## Protein content of cultured Nautilia sp. strain PV-1 cells from a deep-sea hydrothermal vent (rows 1–192 of 576)

Nautilia sp. strain PV-1 is a moderately thermophilic, pressure-loving bacterium isolated from hydrothermal vent fluid on the East Pacific Rise. It is an anaerobic chemolithoautotroph that gains energy by oxidising hydrogen with nitrate or elemental sulfur and fixes CO2 through the reductive (reverse) tricarboxylic acid cycle. Cells were grown at 55°C on hydrogen, CO2 and nitrate, either in a high-pressure continuous-culture vessel at 20 or 0.5 MPa or in batch culture near atmospheric pressure, and whole-cell protein extracts were analysed. The growth condition of this particular run is not identified.

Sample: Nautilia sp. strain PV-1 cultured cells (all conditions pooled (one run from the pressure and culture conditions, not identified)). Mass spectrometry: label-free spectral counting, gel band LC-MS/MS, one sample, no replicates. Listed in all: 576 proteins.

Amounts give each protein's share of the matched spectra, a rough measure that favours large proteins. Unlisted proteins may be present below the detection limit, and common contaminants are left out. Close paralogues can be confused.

Elongation factor Tu (tuf): 2%; DNA-directed RNA polymerase subunit beta' (rpoC): 2%; DNA-directed RNA polymerase subunit beta (rpoB): 1.8%; Elongation factor G (fusA): 1.7%; Chaperonin GroEL (groEL): 1.7%; Aconitate hydratase B (acnB): 1.6%; ATP-citrate synthase (ATP-citrate (Pro-S-)-lyase) (NAMH_0714): 1.5%; Quinone-reactive Ni/Fe-hydrogenase large chain (NAMH_0575): 1.5%.
ATP synthase subunit beta (atpD): 1.5%; glutamate synthase (NADPH) (NAMH_1569): 1%; 5-methyltetrahydropteroyltriglutamate--homocysteine methyltransferase (metE): 0.93%; Acetyl-coenzyme A synthetase (acsA): 0.86%; Carbamoyl phosphate synthase large chain (carB): 0.77%; Ribonucleoside-diphosphate reductase (NAMH_0403): 0.76%; Chaperone protein DnaK (dnaK): 0.73%; Inosine-5'-monophosphate dehydrogenase (guaB): 0.71%.
Succinate--CoA ligase [ADP-forming] subunit beta (sucC): 0.67%; Ketol-acid reductoisomerase (NADP(+)) (ilvC): 0.67%; Bifunctional purine biosynthesis protein PurH (purH): 0.61%; Aspartate--tRNA(Asp/Asn) ligase (aspS): 0.6%; DNA-directed RNA polymerase subunit alpha (rpoA): 0.59%; DNA gyrase subunit A (gyrA): 0.59%; Isocitrate dehydrogenase (NAMH_1235): 0.59%; Isoleucine--tRNA ligase (ileS): 0.58%.
Periplasmic nitrate reductase (napA): 0.58%; Large ribosomal subunit protein uL5 (rplE): 0.58%; Hydroxylamine reductase (hcp): 0.56%; ATP-citrate synthase (ATP-citrate (Pro-S-)-lyase) (NAMH_0713): 0.55%; Serine hydroxymethyltransferase (glyA): 0.54%; Thiazole synthase (thiG): 0.51%; Elongation factor Ts (tsf): 0.5%; DUF505 domain-containing protein (NAMH_1115): 0.47%.
Ribose-phosphate pyrophosphokinase (prs): 0.46%; Succinate--CoA ligase (sucD): 0.45%; S-adenosylmethionine synthase (metK): 0.45%; Glutamine synthetase (glnA): 0.44%; Large ribosomal subunit assembly factor BipA (typA): 0.44%; Methionine--tRNA ligase (metG): 0.44%; Extracellular solute-binding protein, family 3 (NAMH_0588): 0.43%; histidine kinase (NAMH_0362): 0.43%.
Glutamyl-tRNA(Gln) amidotransferase subunit A (gatA): 0.43%; Argininosuccinate synthase (argG): 0.41%; DNA gyrase subunit B (gyrB): 0.41%; Protein RecA (recA): 0.41%; D-3-phosphoglycerate dehydrogenase (serA): 0.41%; GMP synthase [glutamine-hydrolyzing] (guaA): 0.4%; Indolepyruvate oxidoreductase subunit IorA (NAMH_0992): 0.4%; Methyl-accepting chemotaxis sensory transducer (NAMH_0537): 0.4%.
Serine protease (NAMH_0044): 0.39%; Proline--tRNA ligase (proS): 0.39%; Aspartokinase (NAMH_1214): 0.39%; NADH-ubiquinone oxidoreductase (NAMH_1421): 0.38%; Fructose-bisphosphate aldolase (fbaA): 0.37%; Polyribonucleotide nucleotidyltransferase (NAMH_0858): 0.37%; Alanine--tRNA ligase (alaS): 0.37%; Flagellin (NAMH_1611): 0.36%.
Large ribosomal subunit protein uL10 (rplJ): 0.36%; Flagellin (NAMH_1612): 0.36%; Lysine--tRNA ligase (lysS): 0.36%; Cytochrome D ubiquinol oxidase subunit I (NAMH_0093): 0.36%; Transcription termination factor Rho (rho): 0.35%; ATP-dependent RNA helicase DeaD (NAMH_1555): 0.35%; Acetolactate synthase (ilvB): 0.34%; OorA subunit of 2-oxoglutarate:acceptor oxidoreductase (NAMH_1228): 0.34%.
Protein translocase subunit SecD (secD): 0.33%; Large ribosomal subunit protein bL25 (rplY): 0.33%; ATP-dependent Clp protease ATP-binding subunit ClpX (clpX): 0.33%; Aspartyl/glutamyl-tRNA(Asn/Gln) amidotransferase subunit B (gatB): 0.32%; Heat shock protein HslVU, ATPase subunit HslU (hslU): 0.32%; ATP synthase gamma chain (atpG): 0.32%; Phosphoenolpyruvate carboxykinase (ATP) (pckA): 0.32%; succinate dehydrogenase (NAMH_1126): 0.31%.
Sensory/regulatory protein RpfC (NAMH_1274): 0.31%; Small ribosomal subunit protein uS4 (rpsD): 0.31%; Fumarate hydratase, alpha subunit (NAMH_1233): 0.31%; Nitrogen fixation protein NifU (NAMH_0813): 0.31%; 3-isopropylmalate dehydratase large subunit (leuC): 0.31%; CTP synthase (pyrG): 0.3%; Large ribosomal subunit protein uL11 (rplK): 0.3%; Trigger factor (tig): 0.3%.
Threonine--tRNA ligase (thrS): 0.3%; Malate dehydrogenase (mdh): 0.29%; Acriflavin resistance protein (NAMH_1438): 0.29%; Delta-aminolevulinic acid dehydratase (hemB): 0.28%; High affinity branched-chain amino acid ABC transporter, ATP-binding protein (NAMH_0211): 0.28%; ATP-dependent zinc metalloprotease FtsH (ftsH): 0.28%; Transcription termination/antitermination protein NusA (nusA): 0.28%; NADH-ubiquinone oxidoreductase 20 kDa subunit (NAMH_1422): 0.28%.
OorB subunit of 2-oxoglutarate:acceptor oxidoreductase (NAMH_1227): 0.28%; Aspartate-semialdehyde dehydrogenase (asd): 0.28%; Pyruvate synthase subunit PorA (NAMH_0242): 0.27%; 3-hydroxyacyl-[acyl-carrier-protein] dehydratase FabZ (fabZ): 0.27%; Small ribosomal subunit protein uS5 (rpsE): 0.27%; Glutamate synthase (NAMH_1054): 0.27%; Small ribosomal subunit protein uS3 (rpsC): 0.27%; Aspartate amino transferase (NAMH_0469): 0.27%.
Translation initiation factor IF-2 (infB): 0.27%; Large ribosomal subunit protein uL1 (rplA): 0.27%; Carbon monoxide-induced hydrogenase, large subunit (NAMH_1057): 0.27%; Adenylosuccinate lyase (purB): 0.26%; FAD-dependent pyridine nucleotide-disulphide oxidoreductase (NAMH_0806): 0.26%; CoB--CoM heterodisulfide reductase subunit B (NAMH_1123): 0.26%; Ribosome-binding ATPase YchF (ychF): 0.26%; UPF0033 domain-containing protein (NAMH_1292): 0.26%.
Iron-sulfur cluster carrier protein (NAMH_0347): 0.26%; General secretory pathway protein D (NAMH_1263): 0.26%; Acetolactate synthase small subunit (ilvN): 0.26%; Rubrerythrin subfamily (NAMH_1225): 0.26%; Transketolase (tkt): 0.26%; Succinate dehydrogenase flavoprotein subunit (NAMH_1053): 0.26%; Anaerobic ribonucleoside-triphosphate reductase (nrdD): 0.25%; Membrane protein insertase YidC (yidC): 0.25%.
Small ribosomal subunit protein uS2 (rpsB): 0.25%; Small ribosomal subunit protein uS10 (rpsJ): 0.24%; PorB subunit of pyruvate:flavodoxin oxidoreductase (NAMH_0243): 0.24%; Valine--tRNA ligase (valS): 0.23%; Large ribosomal subunit protein uL14 (rplN): 0.23%; Tetrahydrodipicolinate N-succinyltransferase (NAMH_1583): 0.23%; Biotin carboxylase (accC): 0.23%; Secretion protein HlyD (NAMH_1439): 0.23%.
HDOD domain-containing protein (NAMH_1260): 0.22%; OorC subunit of 2-oxoglutarate:acceptor oxidoreductase (NAMH_1226): 0.22%; High affinity branched-chain amino acid ABC transporter, periplasmic amino acid-binding protein (NAMH_0078): 0.22%; Small ribosomal subunit protein uS8 (rpsH): 0.22%; Outer membrane efflux protein (NAMH_1440): 0.22%; Large ribosomal subunit protein bL12 (rplL): 0.22%; Abc transport system ATP-binding protein (NAMH_0209): 0.22%; Formate dehydrogenase subunit A (NAMH_1307): 0.22%.
Ribonucleoside-diphosphate reductase subunit beta (NAMH_0404): 0.22%; Uroporphyrinogen decarboxylase (hemE): 0.22%; 2-isopropylmalate synthase (leuA): 0.22%; Leucine--tRNA ligase (leuS): 0.22%; Phosphomethylpyrimidine synthase (thiC): 0.21%; Aldehyde dehydrogenase (NAMH_1561): 0.21%; Phosphoenolpyruvate synthase (ppsA): 0.21%; Phosphoglycerate kinase (pgk): 0.21%.
C4-type zinc ribbon domain-containing protein (NAMH_1454): 0.21%; Enolase (eno): 0.21%; 3-isopropylmalate dehydrogenase (leuB): 0.2%; Pyruvate synthase subunit PorC (NAMH_0240): 0.2%; N5-carboxyaminoimidazole ribonucleotide mutase (purE): 0.2%; Fructose-1,6-bisphosphatase class 1 (fbp): 0.2%; Hydrogenase accessory protein HypB (hypB): 0.2%; 3-oxoacyl-[acyl-carrier-protein] reductase (fabG): 0.2%.
Non-specific DNA-binding protein (NAMH_1094): 0.2%; Septum site-determining protein MinD (minD): 0.2%; Phenylalanine--tRNA ligase alpha subunit (pheS): 0.19%; 4-hydroxy-tetrahydrodipicolinate synthase (dapA): 0.19%; DNA topoisomerase 1 (topA): 0.19%; Ech Hydrogenase, Subunit (NAMH_0634): 0.19%; Cytochrome c-552/4 domain-containing protein (NAMH_1280): 0.19%; Small ribosomal subunit protein uS7 (rpsG): 0.19%.
RNA polymerase sigma factor SigA (sigA): 0.19%; 2-dehydro-3-deoxyphosphooctonate aldolase (kdsA): 0.19%; Adenylate kinase (adk): 0.18%; Aspartate aminotransferase (NAMH_0822): 0.18%; Inorganic pyrophosphatase (ppa): 0.18%; peptidylprolyl isomerase (NAMH_0627): 0.18%; Ornithine carbamoyltransferase (argF): 0.18%; Quinone-reactive Ni/Fe-hydrogenase small chain (NAMH_0574): 0.18%.
Methyl-accepting chemotaxis sensory transducer (NAMH_0226): 0.18%; tRNA uridine 5-carboxymethylaminomethyl modification enzyme MnmG (mnmG): 0.18%; Fumarate reductase iron-sulfur subunit (NAMH_1124): 0.18%; Tryptophan synthase beta chain (trpB): 0.18%; ATPase EC ATP-dependent Zn protease (NAMH_0872): 0.18%; 7-alpha-hydroxysteroid dehydrogenase (NAMH_0962): 0.18%; Cell shape-determining protein MreB (mreB): 0.17%; C4-dicarboxylate-binding periplasmic protein (NAMH_1492): 0.17%.
Binding component of abc transporter (NAMH_0584): 0.17%; Hydrogenase expression/formation protein HypD (hypD): 0.17%; Sec translocon accessory complex subunit YajC (yajC): 0.17%; Transaldolase (tal): 0.16%; Phosphoribosylamine--glycine ligase (purD): 0.16%; Probable cytosol aminopeptidase (pepA): 0.16%; Diaminopimelate decarboxylase (lysA): 0.16%; Phosphoribosylformylglycinamidine synthase subunit PurL (purL): 0.16%.
Alkyl hydroperoxide reductase C (NAMH_0546): 0.16%; cysteine desulfurase (NAMH_0812): 0.16%; Fumarate reductase iron-sulfur subunit (NAMH_1052): 0.16%; Bifunctional protein FolD (folD): 0.16%; Tail-specific protease (NAMH_0652): 0.16%; Porphobilinogen deaminase (hemC): 0.16%; Chemotaxis protein (NAMH_1397): 0.16%; Amidophosphoribosyltransferase (purF): 0.16%.
Transcriptional regulator (NAMH_0497): 0.16%; Motility protein A-flagellar motor component (NAMH_1162): 0.16%; Aminotransferase (NAMH_1684): 0.16%; Peptidase M23B (NAMH_1549): 0.16%; Enoyl-[acyl-carrier-protein] reductase (NAMH_0465): 0.15%; Dihydroorotate dehydrogenase (quinone) (pyrD): 0.15%; Beta sliding clamp (dnaN): 0.15%; UDP-glucose 6-dehydrogenase (NAMH_1674): 0.15%.

Alongside elongation factors Tu and G, RNA polymerase and GroEL, the most abundant proteins include enzymes of the reverse TCA cycle, such as both ATP-citrate lyase subunits, aconitate hydratase B, isocitrate dehydrogenase and succinyl-CoA ligase. A Ni/Fe hydrogenase large chain and the periplasmic nitrate reductase NapA also rank high, consistent with hydrogen oxidation coupled to nitrate respiration. Proteins are named after their homologs in the related species Nautilia profundicola, and spectral counting tends to favour large proteins such as the RNA polymerase subunits.